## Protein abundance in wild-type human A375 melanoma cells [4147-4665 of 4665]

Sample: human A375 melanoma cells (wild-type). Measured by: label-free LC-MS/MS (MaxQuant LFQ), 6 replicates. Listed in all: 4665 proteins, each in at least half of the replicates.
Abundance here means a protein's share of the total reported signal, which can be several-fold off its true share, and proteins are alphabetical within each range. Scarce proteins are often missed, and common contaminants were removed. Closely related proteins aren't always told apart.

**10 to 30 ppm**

| gene | accession |
| --- | --- |
| ABCC3 | O15438 |
| ABHD11 | Q8NFV4 |
| ACSS1 | Q9NUB1 |
| AFF4 | Q9UHB7 |
| AGAP3 | Q96P47 |
| AK6 | Q9Y3D8 |
| ALDH1L1 | O75891 |
| ALDH4A1 | P30038 |
| AMOTL1 | Q8IY63 |
| ANAPC10 | Q9UM13 |
| ANKH | Q9HCJ1 |
| ANKRD50 | Q9ULJ7 |
| ARHGEF12 | Q9NZN5 |
| ARMCX3 | Q9UH62 |
| ARRB1 | P49407 |
| ASB9 | Q96DX5 |
| ATP2C1 | P98194 |
| ATPAF2 | Q8N5M1 |
| B4GAT1 | O43505 |
| BRD7 | Q9NPI1 |
| BUB1B | O60566 |
| CA5B | Q9Y2D0 |
| CALB2 | P22676 |
| CAND2 | O75155 |
| CARNMT1 | Q8N4J0 |
| CASP2 | P42575 |
| CASP4 | P49662 |
| CDH13 | P55290 |
| CDKAL1 | Q5VV42 |
| CEP43 | O95684 |
| CIT | O14578 |
| CIZ1 | Q9ULV3 |
| CLMN | Q96JQ2 |
| COA1 | Q9GZY4 |
| COA6 | Q5JTJ3 |
| COG8 | Q96MW5 |
| COQ5 | Q5HYK3 |
| COQ6 | Q9Y2Z9 |
| CSNK1G1/CSNK1G3/CSNK1G2 | Q9HCP0 |
| DAGLB | Q8NCG7 |
| DDX59 | Q5T1V6 |
| DECR2 | Q9NUI1 |
| DHRS1 | Q96LJ7 |
| DHX33 | Q9H6R0 |
| DLGAP4 | Q9Y2H0 |
| DNAJB12 | Q9NXW2 |
| DNAJC17 | Q9NVM6 |
| ECD | O95905 |
| EEF2K | O00418 |
| EMC10 | Q5UCC4 |
| EPM2AIP1 | Q7L775 |
| ERBB3 | P21860 |
| ERO1B | Q86YB8 |
| EXOC6 | Q8TAG9 |
| EYA3 | Q99504 |
| F8A1 | P23610 |
| FAM169A | Q9Y6X4 |
| FAM234A | Q9H0X4 |
| FHL3 | Q13643 |
| FRMD4A | Q9P2Q2 |
| GCC2 | Q8IWJ2 |
| GCFC2 | P16383 |
| GDAP2 | Q9NXN4 |
| GGA2 | Q9UJY4 |
| GIT2 | Q14161 |
| GM2A | P17900 |
| GOLGA5 | Q8TBA6 |
| GPC6 | Q9Y625 |
| GPN3 | Q9UHW5 |
| GSTZ1 | O43708 |
| GTF2H1 | P32780 |
| GTF2H3 | Q13889 |
| HAUS7 | Q99871 |
| HEATR5B | Q9P2D3 |
| HERC1 | Q15751 |
| HKDC1 | Q2TB90 |
| HMGN5 | P82970 |
| HSP90AA4P | Q58FG1 |
| HSPA2 | P54652 |
| IFT56 | A0AVF1 |
| IGF1R | P08069 |
| INTS10 | Q9NVR2 |
| INTS12 | Q96CB8 |
| ISOC2 | Q96AB3 |
| ITGB4 | P16144 |
| ITSN2 | Q9NZM3 |
| JAGN1 | Q8N5M9 |
| JUND | P17535 |
| KATNA1 | O75449 |
| KCTD15 | Q96SI1 |
| KIAA1217 | Q5T5P2 |
| KIF13B | Q9NQT8 |
| KIF1A | Q12756 |
| KIF1C | O43896 |
| KIFAP3 | Q92845 |
| KIFC1 | Q9BW19 |
| KIRREL1 | Q96J84 |
| KLHDC4 | Q8TBB5 |
| KMT2A | Q03164 |
| LDAH | Q9H6V9 |
| LGALSL | Q3ZCW2 |
| LNPK | Q9C0E8 |
| LRBA | P50851 |
| LRRC8D | Q7L1W4 |
| LYRM7 | Q5U5X0 |
| MADD | Q8WXG6 |
| MAEA | Q7L5Y9 |
| MAGED1 | Q9Y5V3 |
| MALT1 | Q9UDY8 |
| MAN2A1 | Q16706 |
| MAPK9 | P45984 |
| MARK3 | P27448 |
| MCFD2 | Q8NI22 |
| MED19 | A0JLT2 |
| MED25 | Q71SY5 |
| MFN2 | O95140 |
| MGLL | Q99685 |
| MIA2 | Q96PC5 |
| MICU1 | Q9BPX6 |
| MORF4L2 | Q15014 |
| MRPL51 | Q4U2R6 |
| MTFP1 | Q9UDX5 |
| MTHFS | P49914 |
| MYCBP2 | O75592 |
| MYD88 | Q99836 |
| N4BP1 | O75113 |
| NAA16 | Q6N069 |
| NAGLU | P54802 |
| NCKIPSD | Q9NZQ3 |
| NDC80 | O14777 |
| NDE1 | Q9NXR1 |
| NDFIP1 | Q9BT67 |
| NDRG2 | Q9UN36 |
| NDUFB4 | O95168 |
| NDUFB7 | P17568 |
| NHSL1 | Q5SYE7 |
| NIPBL | Q6KC79 |
| NOTCH2 | Q04721 |
| NR2F2/NR2F1 | P24468 |
| NR3C1 | P04150 |
| NSD2 | O96028 |
| NSD3 | Q9BZ95 |
| NSL1 | Q96IY1 |
| NSMCE2 | Q96MF7 |
| NSRP1 | Q9H0G5 |
| NSUN6 | Q8TEA1 |
| NUDT3 | O95989 |
| NUSAP1 | Q9BXS6 |
| NXN | Q6DKJ4 |
| OSBPL3 | Q9H4L5 |
| OTUD4 | Q01804 |
| P3H4 | Q92791 |
| PARD3 | Q8TEW0 |
| PARP14 | Q460N5 |
| PBX1 | P40424 |
| PCYOX1L | Q8NBM8 |
| PDPK1/PDPK2P | O15530 |
| PEX16 | Q9Y5Y5 |
| PGPEP1 | Q9NXJ5 |
| PHKG2 | P15735 |
| PHLDB2 | Q86SQ0 |
| PI4KA | P42356 |
| PIGG | Q5H8A4 |
| PIK3C2A | O00443 |
| PJA2 | O43164 |
| POLB | P06746 |
| POLE | Q07864 |
| POLR2F | P61218 |
| POLR3F | Q9H1D9 |
| POP4 | O95707 |
| PRKRIP1 | Q9H875 |
| PRRC2B | Q5JSZ5 |
| PTAR1 | Q7Z6K3 |
| PTPN9 | P43378 |
| QPCTL | Q9NXS2 |
| RAB22A | Q9UL26 |
| RAB23 | Q9ULC3 |
| RAB2B | Q8WUD1 |
| RAB3D | O95716 |
| RABEP2 | Q9H5N1 |
| RABL3 | Q5HYI8 |
| RAC3 | P60763 |
| RANBP6 | O60518 |
| RBM4B | Q9BQ04 |
| RBM7 | Q9Y580 |
| RDH13 | Q8NBN7 |
| RELCH | Q9P260 |
| RICTOR | Q6R327 |
| RINT1 | Q6NUQ1 |
| RNF123 | Q5XPI4 |
| RNF14 | Q9UBS8 |
| RPS6KB2 | Q9UBS0 |
| RRP36 | Q96EU6 |
| RTN4IP1 | Q8WWV3 |
| SACS | Q9NZJ4 |
| SBF1 | O95248 |
| SCRN3 | Q0VDG4 |
| SDHC | Q99643 |
| SEC14L2 | O76054 |
| SELENBP1 | Q13228 |
| SERPINB8 | P50452 |
| SGTB | Q96EQ0 |
| SHTN1 | A0MZ66 |
| SIL1 | Q9H173 |
| SLBP | Q14493 |
| SLC39A14 | Q15043 |
| SLC44A2 | Q8IWA5 |
| SLU7 | O95391 |
| SMG1 | Q96Q15 |
| SMYD2 | Q9NRG4 |
| SNX33 | Q8WV41 |
| SPC24 | Q8NBT2 |
| SPEN | Q96T58 |
| SPINDOC | Q9BUA3 |
| SPNS1 | Q9H2V7 |
| SPRYD7 | Q5W111 |
| SQOR | Q9Y6N5 |
| SRA1 | Q9HD15 |
| SRR | Q9GZT4 |
| ST3GAL4 | Q11206 |
| STX18 | Q9P2W9 |
| TACC3 | Q9Y6A5 |
| TAF6L | Q9Y6J9 |
| TANGO6 | Q9C0B7 |
| TAP2 | Q03519 |
| TBCC | Q15814 |
| TBCEL | Q5QJ74 |
| TCIRG1 | Q13488 |
| TCP11L1 | Q9NUJ3 |
| TDP2 | O95551 |
| TFAP2C | Q92754 |
| TIMM21 | Q9BVV7 |
| TMBIM6 | P55061 |
| TMEM179B | Q7Z7N9 |
| TPD52L1 | Q16890 |
| TPMT | P51580 |
| TRABD | Q9H4I3 |
| TTF1 | Q15361 |
| TUT1 | Q9H6E5 |
| TUT4 | Q5TAX3 |
| UBASH3B | Q8TF42 |
| VCPIP1 | Q96JH7 |
| VIPAS39 | Q9H9C1 |
| VPS39 | Q96JC1 |
| VWA8 | A3KMH1 |
| WDFY1 | Q8IWB7 |
| WDR54 | Q9H977 |
| WDR59 | Q6PJI9 |
| WFS1 | O76024 |
| YJU2 | Q9BW85 |
| YPEL5 | P62699 |
| ZCCHC3 | Q9NUD5 |
| ZFAND6 | Q6FIF0 |
| ZFP36L1 | Q07352 |
| ZFYVE19 | Q96K21 |
| ZNF148 | Q9UQR1 |
| ZNF24 | P17028 |
| ZNF280C | Q8ND82 |
| ZNHIT2 | Q9UHR6 |

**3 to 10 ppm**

| gene name | accession |
| --- | --- |
| ABCC4 | O15439 |
| ABCD1 | P33897 |
| ACTR8 | Q9H981 |
| AFDN | P55196 |
| AGO1 | Q9UL18 |
| AGRN | O00468 |
| ANKRD13A/ANKRD13D | Q8IZ07 |
| ANO10 | Q9NW15 |
| APLP2 | Q06481 |
| APTX | Q7Z2E3 |
| ARGLU1 | Q9NWB6 |
| ARHGEF11 | O15085 |
| ARHGEF40 | Q8TER5 |
| ARNT | P27540 |
| ASB6 | Q9NWX5 |
| ASL | P04424 |
| ATXN3 | P54252 |
| B4GALT1 | P15291 |
| BDH1 | Q02338 |
| BRD1 | O95696 |
| BSDC1 | Q9NW68 |
| C5orf24 | Q7Z6I8 |
| CA12 | O43570 |
| CARD19 | Q96LW7 |
| CCDC59 | Q9P031 |
| CCNL1 | Q9UK58 |
| CDC42BPA | Q5VT25 |
| CDC45 | O75419 |
| CENPF | P49454 |
| CERS6 | Q6ZMG9 |
| CHST14 | Q8NCH0 |
| CKAP2 | Q8WWK9 |
| CLCN3 | P51790 |
| CLCN7 | P51798 |
| CLIP2 | Q9UDT6 |
| COL4A1/COL4A5 | P02462 |
| COMMD8 | Q9NX08 |
| DCP2 | Q8IU60 |
| DDX28 | Q9NUL7 |
| DENND6A | Q8IWF6 |
| DHRS3 | O75911 |
| DHX34 | Q14147 |
| DHX35 | Q9H5Z1 |
| DLGAP5 | Q15398 |
| DNASE2 | O00115 |
| DOCK4 | Q8N1I0 |
| DOLPP1 | Q86YN1 |
| DPH6 | Q7L8W6 |
| DSN1 | Q9H410 |
| DTX3L | Q8TDB6 |
| DYNC2LI1 | Q8TCX1 |
| E2F4 | Q16254 |
| EDRF1 | Q3B7T1 |
| ELAVL2/ELAVL4/ELAVL3 | Q12926 |
| ELMOD2 | Q8IZ81 |
| ELP4 | Q96EB1 |
| ERCC1 | P07992 |
| ERCC4 | Q92889 |
| ERCC5 | P28715 |
| EXD2 | Q9NVH0 |
| FADS2 | O95864 |
| FAM210A | Q96ND0 |
| FBXW11/BTRC | Q9UKB1 |
| FERMT1 | Q9BQL6 |
| FGD4 | Q96M96 |
| FLYWCH2/FLYWCH1 | Q96CP2 |
| FUCA2 | Q9BTY2 |
| FYTTD1 | Q96QD9 |
| GALM | Q96C23 |
| GALNS | P34059 |
| GAN | Q9H2C0 |
| GAS7 | O60861 |
| GATB | O75879 |
| GCA | P28676 |
| GGA3 | Q9NZ52 |
| GLRX | P35754 |
| GOSR2 | O14653 |
| GPALPP1 | Q8IXQ4 |
| H6PD | O95479 |
| HAUS5 | O94927 |
| HEATR5A | Q86XA9 |
| HEMK2 | Q9Y5N5 |
| HLA-DPB1 | P04440 |
| HPDL | Q96IR7 |
| HSD17B8 | Q92506 |
| HSPA12A | O43301 |
| IFRD2 | Q12894 |
| IFT74 | Q96LB3 |
| IGSF8 | Q969P0 |
| IKBKB | O14920 |
| ITGB8 | P26012 |
| ITPRIP | Q8IWB1 |
| IVNS1ABP | Q9Y6Y0 |
| KAT8 | Q9H7Z6 |
| KATNB1 | Q9BVA0 |
| KCNN4 | O15554 |
| KCTD5 | Q9NXV2 |
| KDM6A/UTY | O15550 |
| KIAA0319L | Q8IZA0 |
| KIF20A | O95235 |
| KLC4 | Q9NSK0 |
| LGALS8 | O00214 |
| LIMD1 | Q9UGP4 |
| LMF2 | Q9BU23 |
| LONP2 | Q86WA8 |
| LPGAT1 | Q92604 |
| LPXN | O60711 |
| LRCH1 | Q9Y2L9 |
| LRCH2 | Q5VUJ6 |
| MALSU1 | Q96EH3 |
| MAP7D3 | Q8IWC1 |
| MAPRE3 | Q9UPY8 |
| MAX | P61244 |
| MEF2D | Q14814 |
| MET | P08581 |
| MISP | Q8IVT2 |
| MORC3 | Q14149 |
| MPP1 | Q00013 |
| MTCL2 | O94964 |
| MTF2 | Q9Y483 |
| MTG1 | Q9BT17 |
| MTMR2 | Q13614 |
| MTMR9 | Q96QG7 |
| MTRR | Q9UBK8 |
| MTX3 | Q5HYI7 |
| MYO19 | Q96H55 |
| MYO1D | O94832 |
| NAB2 | Q15742 |
| NABP2 | Q9BQ15 |
| NBR1 | Q14596 |
| NFKBIB | Q15653 |
| NGLY1 | Q96IV0 |
| NID1 | P14543 |
| NLRX1 | Q86UT6 |
| NMNAT1 | Q9HAN9 |
| NOA1 | Q8NC60 |
| NSMCE3 | Q96MG7 |
| NT5C3B | Q969T7 |
| OTUD5 | Q96G74 |
| PALS1 | Q8N3R9 |
| PARG | Q86W56 |
| PCYT2 | Q99447 |
| PEX3 | P56589 |
| PFKFB2 | O60825 |
| PGS1 | Q32NB8 |
| PHACTR4 | Q8IZ21 |
| PIK3R1 | P27986 |
| PIKFYVE | Q9Y2I7 |
| PIP4K2B | P78356 |
| PKP2 | Q99959 |
| PLA2G4A | P47712 |
| PLCD3 | Q8N3E9 |
| PLPP2 | O43688 |
| PMS2 | P54278 |
| POLR2L | P62875 |
| POLR3H | Q9Y535 |
| PRKAR1B | P31321 |
| PRMT6 | Q96LA8 |
| PRMT9 | Q6P2P2 |
| PTCD1 | O75127 |
| PTPN2 | P17706 |
| PXK | Q7Z7A4 |
| RAB24 | Q969Q5 |
| RAB32 | Q13637 |
| RAD51C | O43502 |
| RAD54L2 | Q9Y4B4 |
| RAF1 | P04049 |
| RAI1 | Q7Z5J4 |
| RALGAPB | Q86X10 |
| RARS2 | Q5T160 |
| RBMXL1 | Q96E39 |
| RFX5 | P48382 |
| RIPOR1 | Q6ZS17 |
| RNF31 | Q96EP0 |
| RNGTT | O60942 |
| RPP14 | O95059 |
| RTL8C/RTL8A/RTL8B | A6ZKI3 |
| SAMD1 | Q6SPF0 |
| SAMD4B | Q5PRF9 |
| SATB2 | Q9UPW6 |
| SDE2 | Q6IQ49 |
| SEPTIN3 | Q9UH03 |
| SERINC1 | Q9NRX5 |
| SETD1A | O15047 |
| SHCBP1 | Q8NEM2 |
| SLC16A3 | O15427 |
| SLC25A40 | Q8TBP6 |
| SLC27A2 | O14975 |
| SLC30A1 | Q9Y6M5 |
| SLC30A5 | Q8TAD4 |
| SLC35F6 | Q8N357 |
| SMARCAL1 | Q9NZC9 |
| SMG5 | Q9UPR3 |
| SNAP29 | O95721 |
| SNX24 | Q9Y343 |
| SOD3 | P08294 |
| SPAST | Q9UBP0 |
| SRFBP1 | Q8NEF9 |
| SS18 | Q15532 |
| STAMBPL1 | Q96FJ0 |
| STEAP3 | Q658P3 |
| STIM2 | Q9P246 |
| STK11IP | Q8N1F8 |
| STX3 | Q13277 |
| SYDE1 | Q6ZW31 |
| SYNE3 | Q6ZMZ3 |
| SYNJ2 | O15056 |
| SYNPO | Q8N3V7 |
| TAF2 | Q6P1X5 |
| TAF4 | O00268 |
| TANC2 | Q9HCD6 |
| TAOK3 | Q9H2K8 |
| TAX1BP1 | Q86VP1 |
| TBC1D22A | Q8WUA7 |
| TBP | P20226 |
| TCEAL4 | Q96EI5 |
| TFAP4 | Q01664 |
| TGFB1I1 | O43294 |
| THBS1 | P07996 |
| THNSL1 | Q8IYQ7 |
| TMEM181 | Q9P2C4 |
| TMEM245 | Q9H330 |
| TNFAIP2 | Q03169 |
| TPRKB | Q9Y3C4 |
| TRAPPC5 | Q8IUR0 |
| TRAPPC8 | Q9Y2L5 |
| TRPS1 | Q9UHF7 |
| TTC38 | Q5R3I4 |
| TTC5 | Q8N0Z6 |
| UBR2 | Q8IWV8 |
| UCKL1 | Q9NWZ5 |
| UGT8 | Q16880 |
| UHRF2 | Q96PU4 |
| USP3 | Q9Y6I4 |
| USP36 | Q9P275 |
| UVRAG | Q9P2Y5 |
| VARS2 | Q5ST30 |
| VPS37B | Q9H9H4 |
| VRK3 | Q8IV63 |
| WASF1 | Q92558 |
| WIPF2 | Q8TF74 |
| XXYLT1 | Q8NBI6 |
| YEATS4 | O95619 |
| ZCRB1 | Q8TBF4 |
| ZMYM2 | Q9UBW7 |
| ZMYM3 | Q14202 |
| ZNF217 | O75362 |
| ZNF281 | Q9Y2X9 |
| ZNF428 | Q96B54 |
| ZNF593 | O00488 |
| ZNF609 | O15014 |
| ZNF830 | Q96NB3 |
| ZZEF1 | O43149 |

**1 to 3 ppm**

| symbol | protein id |
| --- | --- |
| ANKRD54 | Q6NXT1 |
| B3GLCT | Q6Y288 |
| CDAN1 | Q8IWY9 |
| HPS6 | Q86YV9 |
| TGOLN2 | O43493 |
| ZNFX1 | Q9P2E3 |

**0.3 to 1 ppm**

| symbol | accession |
| --- | --- |
| TMEM41B | Q5BJD5 |